== Candida albicans GLC3 (1,4-alpha-glucan-branching enzyme) ==

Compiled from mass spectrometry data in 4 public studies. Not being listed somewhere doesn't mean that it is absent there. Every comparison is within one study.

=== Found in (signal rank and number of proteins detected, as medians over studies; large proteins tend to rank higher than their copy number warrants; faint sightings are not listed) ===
* cultured cells [no. 840 of 3600 (3 studies, 320 to 2000)]
* bone marrow-derived macrophages (Mus musculus with Candida albicans) [no. 2400 of 9300 (1 study)]

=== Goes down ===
* Spider medium vs YNB minimal medium — Candida albicans SC5314 cells — 1.7-fold (n=4)